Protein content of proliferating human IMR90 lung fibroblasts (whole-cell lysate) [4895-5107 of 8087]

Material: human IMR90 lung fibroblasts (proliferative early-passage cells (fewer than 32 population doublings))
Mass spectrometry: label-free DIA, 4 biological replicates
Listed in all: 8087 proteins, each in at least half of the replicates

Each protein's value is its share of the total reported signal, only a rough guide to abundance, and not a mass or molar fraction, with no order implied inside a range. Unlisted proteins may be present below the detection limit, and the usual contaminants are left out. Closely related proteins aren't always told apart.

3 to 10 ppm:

| Gene | Description |
| --- | --- |
| ABI2 | Abl interactor 2 |
| ABL1 | Tyrosine-protein kinase ABL1 |
| ABT1 | Activator of basal transcription 1 |
| ACOX3 | Peroxisomal acyl-coenzyme A oxidase 3 |
| ADAM12 | Disintegrin and metalloproteinase domain-containing protein 12 |
| AGPAT5 | 1-acyl-sn-glycerol-3-phosphate acyltransferase epsilon |
| AKAP13 | A-kinase anchor protein 13 |
| ALG12 | Dol-P-Man:Man(7)GlcNAc(2)-PP-Dol alpha-1,6-mannosyltransferase |
| ALG6 | Dolichyl pyrophosphate Man9GlcNAc2 alpha-1,3-glucosyltransferase |
| AMOTL2 | Angiomotin-like protein 2 |
| ANKIB1 | Ankyrin repeat and IBR domain-containing protein 1 |
| ARHGAP10 | Rho GTPase-activating protein 10 |
| ARID1B | AT-rich interactive domain-containing protein 1B |
| ARMH3 | Armadillo-like helical domain-containing protein 3 |
| ASS1 | Argininosuccinate synthase |
| ATP7A | Copper-transporting ATPase 1 |
| ATXN3 | Ataxin-3 |
| BRD9 | Bromodomain-containing protein 9 |
| BTBD2 | BTB/POZ domain-containing protein 2 |
| C2orf49 | Ashwin |
| CAMK4 | Calcium/calmodulin-dependent protein kinase type IV |
| CAND2 | Cullin-associated NEDD8-dissociated protein 2 |
| CARD16 | Caspase recruitment domain-containing protein 16 |
| CARMIL1 | F-actin-uncapping protein LRRC16A |
| CCNA2 | Cyclin-A2 |
| CCNB1 | G2/mitotic-specific cyclin-B1 |
| CDKN2AIPNL | CDKN2AIP N-terminal-like protein |
| CDO1 | Cysteine dioxygenase type 1 |
| CEP170B | Centrosomal protein of 170 kDa protein B |
| CERK | Ceramide kinase |
| CHAF1A | Chromatin assembly factor 1 subunit A |
| CHD2 | Chromodomain-helicase-DNA-binding protein 2 |
| CHLSN | Protein cholesin |
| CLEC11A | C-type lectin domain family 11 member A |
| CNOT4 | CCR4-NOT transcription complex subunit 4 |
| COA3 | Cytochrome c oxidase assembly factor 3 homolog, mitochondrial |
| COG3 | Conserved oligomeric Golgi complex subunit 3 |
| COL16A1 | Collagen alpha-1(XVI) chain |
| CPAP | Centrosomal P4.1-associated protein |
| CUL9 | Cullin-9 |
| CXXC1 | CXXC-type zinc finger protein 1 |
| CYP2U1 | Cytochrome P450 2U1 |
| DDHD2 | Triacylglycerol hydrolase DDHD2 |
| DECR2 | Peroxisomal 2,4-dienoyl-CoA reductase [(3E)-enoyl-CoA-producing] |
| DEF8 | Differentially expressed in FDCP 8 homolog |
| DESI1 | Desumoylating isopeptidase 1 |
| DESI2 | Deubiquitinase DESI2 |
| DMAC1 | Distal membrane-arm assembly complex protein 1 |
| DUS2 | tRNA-dihydrouridine(20) synthase [NAD(P)+]-like |
| E9PCH4 | Rap guanine nucleotide exchange factor 6 |
| ECSIT | Evolutionarily conserved signaling intermediate in Toll pathway, mitochondrial |
| EIF4EBP1 | Eukaryotic translation initiation factor 4E-binding protein 1 |
| ENTPD4 | Ectonucleoside triphosphate diphosphohydrolase 4 |
| EPHA4 | Ephrin type-A receptor 4 |
| ERCC3 | General transcription and DNA repair factor IIH helicase/translocase subunit XPB |
| ERCC5 | DNA excision repair protein ERCC-5 |
| EXT2 | Exostosin-2 |
| EXTL3 | Exostosin-like 3 |
| FAM210B | Protein FAM210B, mitochondrial |
| FARS2 | Phenylalanine--tRNA ligase, mitochondrial |
| FBXW8 | F-box/WD repeat-containing protein 8 |
| FPGS | Folylpolyglutamate synthase, mitochondrial |
| FPGT | Fucose-1-phosphate guanylyltransferase |
| FTSJ1 | tRNA (cytidine(32)/guanosine(34)-2'-O)-methyltransferase |
| GARRE1 | Granule associated Rac and RHOG effector protein 1 |
| GOLM1 | Golgi membrane protein 1 |
| GPC1 | Glypican-1 |
| GPS2 | G protein pathway suppressor 2 |
| GTF2A1 | Transcription initiation factor IIA subunit 1 |
| HACD1 | Very-long-chain (3R)-3-hydroxyacyl-CoA dehydratase 1 |
| HERC1 | Probable E3 ubiquitin-protein ligase HERC1 |
| HERC2 | E3 ubiquitin-protein ligase HERC2 |
| HLCS | Biotin--protein ligase |
| HMGN4 | High mobility group nucleosome-binding domain-containing protein 4 |
| HSBP1 | Heat shock factor-binding protein 1 |
| HTRA1 | Serine protease HTRA1 |
| IGSF8 | Immunoglobulin superfamily member 8 |
| INTS14 | Integrator complex subunit 14 |
| INTS5 | Integrator complex subunit 5 |
| INTS6 | Integrator complex subunit 6 |
| ISOC2 | Isochorismatase domain-containing protein 2 |
| KCTD21 | BTB/POZ domain-containing protein KCTD21 |
| KIF14 | Kinesin-like protein KIF14 |
| LDB1 | LIM domain-binding protein 1 |
| LTBR | Tumor necrosis factor receptor superfamily member 3 |
| MAEA | E3 ubiquitin-protein transferase MAEA |
| MANEA | Glycoprotein endo-alpha-1,2-mannosidase |
| MBLAC1 | Metallo-beta-lactamase domain-containing protein 1 |
| MED24 | Mediator of RNA polymerase II transcription subunit 24 |
| MGARP | Protein MGARP |
| MIEF1 | Mitochondrial dynamics protein MIEF1 |
| MINDY3 | Ubiquitin carboxyl-terminal hydrolase MINDY-3 |
| MRPS18C | Small ribosomal subunit protein bS18m |
| MT-CO3 | Cytochrome c oxidase subunit 3 |
| MTMR12 | Myotubularin-related protein 12 |
| MTMR3 | Phosphatidylinositol-3,5-bisphosphate 3-phosphatase MTMR3 |
| NAT1 | Arylamine N-acetyltransferase 1 |
| NAV1 | Neuron navigator 1 |
| NCAPH2 | Condensin-2 complex subunit H2 |
| NCOA7 | Nuclear receptor coactivator 7 |
| NDUFAF1 | Complex I intermediate-associated protein 30, mitochondrial |
| NDUFAF2 | NADH dehydrogenase [ubiquinone] 1 alpha subcomplex assembly factor 2 |
| NEDD4L | E3 ubiquitin-protein ligase NEDD4-like |
| NMI | N-myc-interactor |
| NMNAT1 | Nicotinamide/nicotinic acid mononucleotide adenylyltransferase 1 |
| NSD1 | Histone-lysine N-methyltransferase, H3 lysine-36 specific |
| NT5C3A | Cytosolic 5'-nucleotidase 3A |
| OCIAD2 | OCIA domain-containing protein 2 |
| PARP12 | Protein mono-ADP-ribosyltransferase PARP12 |
| PCLAF | PCNA-associated factor |
| PEAR1 | Platelet endothelial aggregation receptor 1 |
| PHF2 | Lysine-specific demethylase PHF2 |
| PIBF1 | Progesterone-induced-blocking factor 1 |
| PIK3C2A | Phosphatidylinositol 4-phosphate 3-kinase C2 domain-containing subunit alpha |
| PIK3CA | Phosphatidylinositol 4,5-bisphosphate 3-kinase catalytic subunit alpha isoform |
| PIK3CD | Phosphatidylinositol 4,5-bisphosphate 3-kinase catalytic subunit delta isoform |
| PIK3R1 | Phosphatidylinositol 3-kinase regulatory subunit alpha |
| PIP4P1 | Type 1 phosphatidylinositol 4,5-bisphosphate 4-phosphatase |
| PLEKHA3 | Pleckstrin homology domain-containing family A member 3 |
| PLPP1 | Phospholipid phosphatase 1 |
| PPP1R21 | Protein phosphatase 1 regulatory subunit 21 |
| PPP1R37 | Protein phosphatase 1 regulatory subunit 37 |
| PPP2R2D | Serine/threonine-protein phosphatase 2A 55 kDa regulatory subunit B delta isoform |
| PRORP | Mitochondrial ribonuclease P catalytic subunit |
| PRXL2C | Peroxiredoxin-like 2C |
| PTBP3 | Polypyrimidine tract-binding protein 3 |
| PTRHD1 | Putative peptidyl-tRNA hydrolase PTRHD1 |
| QNG1 | Queuosine 5'-phosphate N-glycosylase/hydrolase |
| QRSL1 | Glutamyl-tRNA(Gln) amidotransferase subunit A, mitochondrial |
| RALGPS2 | Ras-specific guanine nucleotide-releasing factor RalGPS2 |
| RANBP10 | Ran-binding protein 10 |
| RASAL2 | Ras GTPase-activating protein nGAP |
| RASSF8 | Ras association domain-containing protein 8 |
| RBBP5 | Retinoblastoma-binding protein 5 |
| RBM15B | Putative RNA-binding protein 15B |
| RGP1 | RAB6A-GEF complex partner protein 2 |
| RIOX1 | Ribosomal oxygenase 1 |
| RNF31 | E3 ubiquitin-protein ligase RNF31 |
| RPP38 | Ribonuclease P protein subunit p38 |
| RSRC2 | Arginine/serine-rich coiled-coil protein 2 |
| RXRB | Retinoic acid receptor RXR-beta |
| SAC3D1 | SAC3 domain-containing protein 1 |
| SCARA3 | Scavenger receptor class A member 3 |
| SDC4 | Syndecan-4 |
| SDE2 | Splicing regulator SDE2 |
| SELENOT | Thioredoxin reductase-like selenoprotein T |
| SEPTIN4 | Septin-4 |
| SFRP1 | Secreted frizzled-related protein 1 |
| SH2D5 | SH2 domain-containing protein 5 |
| SH3BP5L | SH3 domain-binding protein 5-like |
| SLC26A2 | Sulfate transporter |
| SLC2A10 | Solute carrier family 2, facilitated glucose transporter member 10 |
| SLC30A5 | Proton-coupled zinc antiporter SLC30A5 |
| SLC49A4 | Solute carrier family 49 member 4 |
| SMAD5 | Mothers against decapentaplegic homolog 5 |
| SMARCD1 | SWI/SNF-related matrix-associated actin-dependent regulator of chromatin subfamily D member 1 |
| SMG5 | Nonsense-mediated mRNA decay factor SMG5 |
| SNX29 | Sorting nexin-29 |
| SPPL2B | Signal peptide peptidase-like 2B |
| SPRED1 | Sprouty-related, EVH1 domain-containing protein 1 |
| SRXN1 | Sulfiredoxin-1 |
| SS18 | Protein SSXT |
| STEEP1 | STING ER exit protein |
| STOML1 | Stomatin-like protein 1 |
| SYNPO | Synaptopodin |
| SZRD1 | SUZ RNA-binding domain-containing |
| TAF5 | Transcription initiation factor TFIID subunit 5 |
| TANC2 | Tetratricopeptide repeat, ankyrin repeat and coiled-coil containing 2 |
| TBC1D22A | TBC1 domain family member 22A |
| TBC1D24 | TBC1 domain family member 24 |
| TBC1D4 | TBC1 domain family member 4 |
| TCTN3 | Tectonic-3 |
| TDP1 | Tyrosyl-DNA phosphodiesterase 1 |
| TDRD7 | Tudor domain-containing protein 7 |
| TGS1 | Trimethylguanosine synthase |
| THAP11 | THAP domain-containing protein 11 |
| THG1L | Probable tRNA(His) guanylyltransferase |
| TIMM13 | Mitochondrial import inner membrane translocase subunit Tim13 |
| TIMM21 | Mitochondrial import inner membrane translocase subunit Tim21 |
| TM2D3 | TM2 domain-containing protein 3 |
| TMEM248 | Transmembrane protein 248 |
| TMEM63A | Mechanosensitive cation channel TMEM63A |
| TOE1 | Target of EGR1 protein 1 |
| TRAF2 | TNF receptor-associated factor 2 |
| TRAF6 | TNF receptor-associated factor 6 |
| TRMT1L | tRNA (guanine(27)-N(2))-dimethyltransferase |
| TRMT2A | tRNA (uracil-5-)-methyltransferase homolog A |
| TRMT5 | tRNA (guanine(37)-N(1))-methyltransferase |
| TUBGCP4 | Gamma-tubulin complex component 4 |
| TXLNG | Gamma-taxilin |
| TXNDC15 | Thioredoxin domain-containing protein 15 |
| U3KQP1 | Asparagine synthetase domain-containing protein 1 |
| UBTD1 | Ubiquitin domain-containing protein 1 |
| UCKL1 | Uridine-cytidine kinase-like 1 |
| UPP1 | Uridine phosphorylase 1 |
| USP13 | Ubiquitin carboxyl-terminal hydrolase 13 |
| USP19 | Ubiquitin carboxyl-terminal hydrolase 19 |
| USP32 | Ubiquitin carboxyl-terminal hydrolase 32 |
| VEZF1 | Vascular endothelial zinc finger 1 |
| VPS13A | Intermembrane lipid transfer protein VPS13A |
| WAPL | Wings apart-like protein homolog |
| WDFY3 | WD repeat and FYVE domain-containing protein 3 |
| WDR73 | Integrator complex assembly factor WDR73 |
| WDR76 | WD repeat-containing protein 76 |
| WIPF2 | WAS/WASL-interacting protein family member 2 |
| WWC2 | Protein WWC2 |
| XPC | DNA repair protein complementing XP-C cells |
| XPR1 | Solute carrier family 53 member 1 |
| YTHDC2 | 3'-5' RNA helicase YTHDC2 |
| ZCCHC9 | Zinc finger CCHC domain-containing protein 9 |
| ZFP36L2 | mRNA decay activator protein ZFP36L2 |
| ZMYND8 | MYND-type zinc finger-containing chromatin reader ZMYND8 |
| ZNF706 | Zinc finger protein 706 |